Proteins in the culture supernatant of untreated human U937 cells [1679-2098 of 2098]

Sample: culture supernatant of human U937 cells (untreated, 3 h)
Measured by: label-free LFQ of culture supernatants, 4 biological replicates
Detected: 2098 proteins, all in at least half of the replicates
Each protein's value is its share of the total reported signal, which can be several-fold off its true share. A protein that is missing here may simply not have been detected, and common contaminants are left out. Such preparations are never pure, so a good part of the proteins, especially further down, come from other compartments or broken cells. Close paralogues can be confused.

rank,gene name,share (ppm),detected in
1679,ACYP1,17,2/4
1680,DNAJC9,17,2/4
1681,ZNF207,17,2/4
1682,SF3B5,17,2/4
1683,POFUT1,17,2/4
1684,PIN4,17,2/4
1685,KEAP1,17,3/4
1686,PDCD10,17,2/4
1687,RNASE2,17,2/4
1688,USP47,17,3/4
1689,BIRC6,17,3/4
1690,AKAP8,16,3/4
1691,TOMM34,16,3/4
1692,RDX,16,3/4
1693,GPN1,16,3/4
1694,POLD1,16,2/4
1695,BCAS2,16,2/4
1696,SERF2,16,4/4
1697,RFC2,16,2/4
1698,SMYD5,16,3/4
1699,VCPIP1,16,3/4
1700,RABEP2,16,3/4
1701,SEC23A,16,2/4
1702,CRYZ,16,3/4
1703,SART1,16,3/4
1704,ADAR,16,4/4
1705,COMMD1,16,2/4
1706,PPP6R3,16,4/4
1707,VPS25,16,2/4
1708,OTUD6B,15,2/4
1709,KDM1A,15,3/4
1710,IDH3B,15,3/4
1711,NECTIN1,15,2/4
1712,COMMD10,15,4/4
1713,DCTN3,15,2/4
1714,RELA,15,3/4
1715,RIF1,15,3/4
1716,SLC16A3,15,2/4
1717,METTL13,15,2/4
1718,Mgu,15,4/4
1719,DUS3L,15,3/4
1720,PPWD1,15,3/4
1721,ATP6V1C1,15,2/4
1722,OAT,15,3/4
1723,GSTK1,15,2/4
1724,LYN,15,3/4
1725,PRPF40A,15,4/4
1726,TIMP2,15,2/4
1727,SON,15,3/4
1728,NUP43,15,2/4
1729,HNRNPH2,15,3/4
1730,APAF1,15,3/4
1731,DEFA3/DEFA1,15,2/4
1732,UBXN7,15,3/4
1733,U2SURP,15,2/4
1734,SHC1,15,3/4
1735,NUFIP2,14,3/4
1736,PPP4R2,14,2/4
1737,RAB44,14,2/4
1738,SORL1,14,4/4
1739,MRE11,14,3/4
1740,EDC4,14,2/4
1741,ECHDC1,14,2/4
1742,PLK1,14,3/4
1743,HIBADH,14,2/4
1744,RABIF,14,2/4
1745,MOV10,14,3/4
1746,PTPN23,14,3/4
1747,QTRT2,14,2/4
1748,PRPF3,14,3/4
1749,DENND3,14,3/4
1750,LAMP1,13,2/4
1751,BABAM1,13,2/4
1752,CHID1,13,4/4
1753,PPP1R12C,13,3/4
1754,NEK9,13,2/4
1755,DDT/DDTL,13,2/4
1756,STAM2,13,3/4
1757,SF3B6,13,2/4
1758,ELAC2,13,2/4
1759,SDC4,13,2/4
1760,ALDH4A1,13,2/4
1761,CHLSN,13,3/4
1762,VAMP7,13,2/4
1763,GOLIM4,13,4/4
1764,UBE2O,13,2/4
1765,COMMD9,13,2/4
1766,CTBP1,13,2/4
1767,HSBP1,13,2/4
1768,DYNLL2,13,3/4
1769,PRMT3,13,2/4
1770,PARVG,13,2/4
1771,FNTA,13,2/4
1772,LYSMD2,13,2/4
1773,SS18,12,3/4
1774,SDSL,12,3/4
1775,CCN3,12,3/4
1776,RAB5C,12,2/4
1777,MPG,12,2/4
1778,SMNDC1,12,2/4
1779,AP3B1,12,2/4
1780,PUS1,12,3/4
1781,DPH3,12,3/4
1782,VLDLR,12,2/4
1783,HYPK,12,2/4
1784,PDS5B,12,3/4
1785,BABAM2,12,2/4
1786,AMPD2,12,2/4
1787,RBM10,12,3/4
1788,XRN2,12,3/4
1789,CRNKL1,11,3/4
1790,OGT,11,2/4
1791,ZNF326,11,3/4
1792,BUD31,11,3/4
1793,METTL1,11,2/4
1794,MIX23,11,2/4
1795,COA6,11,2/4
1796,RAB32,11,2/4
1797,TPX2,11,2/4
1798,CHI3L1,11,2/4
1799,KLC4,11,2/4
1800,ZNG1A/ZNG1B/ZNG1E/…,11,2/4
1801,RIDA,11,2/4
1802,TIAL1,11,2/4
1803,MPP1,11,2/4
1804,CLPP,11,2/4
1805,GOT2,11,2/4
1806,NHLRC2,11,2/4
1807,MAPK3,11,2/4
1808,DPF2,11,2/4
1809,UBAP2,11,3/4
1810,PPCS,11,2/4
1811,SNRPB2,11,2/4
1812,TBCD,11,2/4
1813,LSM12,11,2/4
1814,RHEB,11,2/4
1815,SNRPG/SNRPGP15,11,2/4
1816,PKN1,11,2/4
1817,THYN1,10,2/4
1818,RBM17,10,2/4
1819,ANXA7,10,2/4
1820,POLDIP3,10,3/4
1821,HDHD2,10,2/4
1822,NLE1,10,2/4
1823,AAK1,10,2/4
1824,AP1G1,10,2/4
1825,ENO3,10,2/4
1826,CTSS,10,2/4
1827,CRTAP,10,2/4
1828,EEFSEC,10,3/4
1829,CD33,10,2/4
1830,TGOLN2,10,2/4
1831,PRTN3,10,2/4
1832,SYMPK,10,2/4
1833,SEC22B,10,2/4
1834,PHPT1,10,2/4
1835,RCN2,10,2/4
1836,TKFC,9.9,3/4
1837,PRPF4,9.9,2/4
1838,WDR6,9.9,2/4
1839,HSP90AA4P,9.9,2/4
1840,LONP1,9.9,2/4
1841,MAP1S,9.9,2/4
1842,WDR5,9.9,2/4
1843,POLR2D,9.9,2/4
1844,SLC3A2,9.9,2/4
1845,PHF6,9.9,2/4
1846,NCK1,9.8,2/4
1847,MED20,9.8,2/4
1848,CTH,9.8,2/4
1849,CRYZL1,9.8,2/4
1850,GIT1,9.7,2/4
1851,NEMF,9.7,2/4
1852,TRAPPC3,9.7,2/4
1853,TRIM21,9.6,2/4
1854,CSTF1,9.5,2/4
1855,IPO11,9.5,3/4
1856,RAP1A/RAP1B,9.4,2/4
1857,USP39,9.4,2/4
1858,PPIP5K2,9.4,2/4
1859,GRIPAP1,9.4,2/4
1860,HIF1AN,9.4,2/4
1861,IL16,9.4,3/4
1862,TIMM8A,9.3,2/4
1863,THOC3,9.3,2/4
1864,FOXK1,9.3,3/4
1865,EIF2AK2,9.3,2/4
1866,RNASE3,9.3,2/4
1867,NAT10,9.1,2/4
1868,ARID1A,9.1,2/4
1869,HEATR3,9,2/4
1870,BRAT1,9,3/4
1871,SORBS3,9,2/4
1872,MLKL,9,2/4
1873,BACC1,9,2/4
1874,RNF40,9,3/4
1875,NAPG,9,2/4
1876,CWF19L1,9,2/4
1877,COPS8,9,2/4
1878,RNF20,8.9,2/4
1879,ZFAND5,8.9,2/4
1880,CASP6,8.9,2/4
1881,PAPOLA,8.9,2/4
1882,NELFA,8.9,3/4
1883,GSDMD,8.9,2/4
1884,CSNK2A2,8.8,2/4
1885,ATP5IF1,8.8,2/4
1886,SF3B4,8.7,2/4
1887,GMPR,8.7,2/4
1888,AIDA,8.7,3/4
1889,EIF2B3,8.6,2/4
1890,PHF5A,8.6,2/4
1891,FLYWCH2,8.5,3/4
1892,STAT3,8.5,2/4
1893,SMAD2,8.5,2/4
1894,CHURC1-FNTB,8.5,2/4
1895,DHX29,8.5,2/4
1896,BIN2,8.4,2/4
1897,FADD,8.4,2/4
1898,CFAP298,8.3,2/4
1899,THG1L,8.3,2/4
1900,IFT27,8.3,2/4
1901,WASHC2C/WASHC2A,8.3,2/4
1902,SCFD1,8.2,2/4
1903,GINS4,8.2,2/4
1904,SSU72,8.2,2/4
1905,STXBP1,8.2,2/4
1906,RWDD1,8.2,2/4
1907,SNAPIN,8.2,2/4
1908,GAA,8.1,2/4
1909,AACS,8.1,2/4
1910,ROCK1,8.1,2/4
1911,DYNLT1,8.1,2/4
1912,SKAP2,8,2/4
1913,ARL2,8,2/4
1914,CHMP5,7.9,2/4
1915,PSPC1,7.9,2/4
1916,SHOC2,7.9,2/4
1917,RPP25,7.9,3/4
1918,NDRG3,7.9,2/4
1919,TGFB1,7.8,2/4
1920,GPHN,7.8,2/4
1921,ANKFY1,7.8,2/4
1922,ZCCHC3,7.8,3/4
1923,DNAJB6,7.7,2/4
1924,PDRG1,7.7,2/4
1925,PDHA1,7.7,2/4
1926,RAB8A,7.7,3/4
1927,HMOX2,7.6,2/4
1928,RBM12,7.6,2/4
1929,TRMT61A,7.6,2/4
1930,TRIP13,7.6,2/4
1931,SMYD3,7.5,2/4
1932,GINS3,7.5,2/4
1933,CUTC,7.5,2/4
1934,RRAGC/RRAGD,7.5,2/4
1935,PPP2R1B,7.4,2/4
1936,TESC,7.3,2/4
1937,PLRG1,7.3,2/4
1938,PUS7,7.3,2/4
1939,ACTR1B,7.3,2/4
1940,PMPCA,7.3,2/4
1941,SEC61B,7.3,3/4
1942,BCAT1,7.3,2/4
1943,CCDC22,7.2,2/4
1944,PITRM1,7.2,2/4
1945,STUB1,7.2,2/4
1946,AP3M1,7.1,2/4
1947,SDHA,7.1,2/4
1948,ARMC6,7.1,2/4
1949,TMED10,7.1,2/4
1950,PAF1,7,2/4
1951,USP48,7,2/4
1952,PIP4K2B,7,2/4
1953,SCAMP3,7,2/4
1954,CHMP1A,7,2/4
1955,CHCHD2/CHCHD2P9,7,2/4
1956,NT5C,7,2/4
1957,AAR2,6.9,2/4
1958,TNS3,6.9,2/4
1959,IRS2,6.9,2/4
1960,COX6B1,6.9,2/4
1961,SH3BP1,6.9,2/4
1962,AP2S1,6.8,2/4
1963,PHKB,6.8,2/4
1964,IRAK4,6.8,2/4
1965,RNF7,6.8,2/4
1966,UTRN,6.8,2/4
1967,WDR48,6.7,2/4
1968,NCDN,6.6,2/4
1969,TAX1BP3,6.5,2/4
1970,LGALS8,6.5,2/4
1971,PDLIM7,6.5,2/4
1972,SERPINB10,6.5,2/4
1973,IGFBP4,6.4,2/4
1974,NRGN,6.4,3/4
1975,WDR4,6.4,2/4
1976,DNAJC17,6.4,2/4
1977,IFI30,6.3,2/4
1978,EML2,6.3,2/4
1979,DAG1,6.3,2/4
1980,LSM1,6.2,2/4
1981,ARIH2,6.1,2/4
1982,TP53BP1,6.1,2/4
1983,PSMB10,6.1,2/4
1984,CDKN2AIP,6.1,2/4
1985,TOM1,6,2/4
1986,TATDN1,6,2/4
1987,ECI1,6,2/4
1988,IKBKG,6,2/4
1989,GEMIN6,6,2/4
1990,GIGYF2,5.9,2/4
1991,PDCD6,5.9,2/4
1992,OAF,5.8,2/4
1993,CAMK1,5.8,2/4
1994,PDCD11,5.8,2/4
1995,TOR1AIP2,5.8,2/4
1996,NIBAN1,5.7,2/4
1997,OGFOD1,5.7,2/4
1998,CMSS1,5.7,2/4
1999,CASP2,5.7,2/4
2000,HEXIM1,5.6,2/4
2001,NMI,5.6,2/4
2002,PRIM1,5.6,2/4
2003,RAD21,5.6,2/4
2004,GABARAP/GABARAPL1,5.5,2/4
2005,USP11,5.4,2/4
2006,COA7,5.4,2/4
2007,FUCA1,5.4,2/4
2008,GINS1,5.4,2/4
2009,TSSC4,5.4,2/4
2010,MAEA,5.4,2/4
2011,SRSF11,5.4,2/4
2012,NUDT9,5.3,2/4
2013,EIF1AD,5.3,2/4
2014,FBL,5.3,2/4
2015,CHMP1B,5.3,2/4
2016,PIP4K2A,5.3,2/4
2017,LSM14A,5.3,2/4
2018,ACSS2,5.3,2/4
2019,RGS10,5.3,2/4
2020,HNMT,5.2,2/4
2021,TERF2IP,5.2,2/4
2022,KTI12,5.2,2/4
2023,CAMK2G/CAMK2B,5.1,2/4
2024,SERPINE2,5.1,2/4
2025,TBC1D4,5,2/4
2026,NMD3,4.9,2/4
2027,PPP1R8,4.9,2/4
2028,SEPTIN3,4.8,2/4
2029,MITD1,4.8,2/4
2030,PDXP,4.8,2/4
2031,ADNP,4.8,2/4
2032,KIF2A,4.8,2/4
2033,SUPT6H,4.7,2/4
2034,LARP7,4.7,2/4
2035,CDK4,4.7,2/4
2036,TBC1D5,4.7,3/4
2037,SUCLA2,4.7,2/4
2038,SAAL1,4.6,2/4
2039,AGFG1,4.6,2/4
2040,CUL4B,4.6,2/4
2041,GPNMB,4.6,2/4
2042,SSNA1,4.5,2/4
2043,MTHFD2,4.5,2/4
2044,TOE1,4.5,2/4
2045,VAPB,4.5,2/4
2046,EXOC4,4.5,2/4
2047,CNP,4.4,2/4
2048,PURB,4.4,2/4
2049,CCNB1,4.4,2/4
2050,GPALPP1,4.4,2/4
2051,DDX42,4.4,2/4
2052,GTPBP1,4.2,2/4
2053,UBE3A,4.2,2/4
2054,ASH2L,4.2,2/4
2055,SUCLG2,4.2,2/4
2056,CAPN7,4.2,2/4
2057,NOP16,4.1,2/4
2058,PSMG3,4.1,2/4
2059,YLPM1,4.1,2/4
2060,TRAPPC5,4.1,2/4
2061,RAVER1,4.1,2/4
2062,SRPK2,4,2/4
2063,MRPL12,4,2/4
2064,CCDC93,3.9,2/4
2065,TOR1AIP1,3.8,2/4
2066,ATXN2,3.8,2/4
2067,MLH1,3.8,2/4
2068,BICD2,3.8,2/4
2069,NEU1,3.7,2/4
2070,CCDC43,3.6,2/4
2071,HSPG2,3.6,2/4
2072,ACAA1,3.5,2/4
2073,GPKOW,3.5,2/4
2074,CCDC88A,3.5,2/4
2075,COX4I1,3.4,2/4
2076,PANK2,3.4,2/4
2077,ESYT1,3.4,2/4
2078,UTP14A,3.4,2/4
2079,NCBP2,3.4,2/4
2080,CRYL1,3.2,2/4
2081,FYB1,3.2,2/4
2082,GNL1,3.2,2/4
2083,RNF113A,3.1,2/4
2084,IK,3.1,2/4
2085,ATRN,3,2/4
2086,PVR,2.8,2/4
2087,MARCKSL1,2.8,2/4
2088,ARFGAP1,2.6,2/4
2089,OXCT1,2.6,2/4
2090,DLST,2.6,2/4
2091,PPIG,2.5,2/4
2092,RANBP2,2.4,2/4
2093,RHOC,2.1,2/4
2094,TELO2,2,2/4
2095,LARP4B,1.7,2/4
2096,ZFP91,1.7,2/4
2097,RPL37,1.1,2/4
2098,RPL3L,0.39,2/4